PA14_29230 (Putative hydrolase) in Pseudomonas aeruginosa

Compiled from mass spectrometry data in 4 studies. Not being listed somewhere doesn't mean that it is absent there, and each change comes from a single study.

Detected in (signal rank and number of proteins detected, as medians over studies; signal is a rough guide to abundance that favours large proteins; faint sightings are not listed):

- pellicle biofilm; rank 85 of 1800 (1 study)

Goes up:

- 10 h vs 1 h of growth, in Pseudomonas aeruginosa PA14 liquid cultures: 1.6x (n=4)

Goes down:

- 10 µM calprotectin vs untreated, in Pseudomonas aeruginosa PA14 cells grown in metal-replete chemically defined medium: 3.6x (n=5)
- nutrient-replete growth vs 48 h nitrogen starvation, in Pseudomonas aeruginosa UCBPP-PA14 cells in MOPS minimal medium: 10x (n=4)
- 3 h vs 1 h of growth, in Pseudomonas aeruginosa PA14 liquid cultures: 3x (n=4)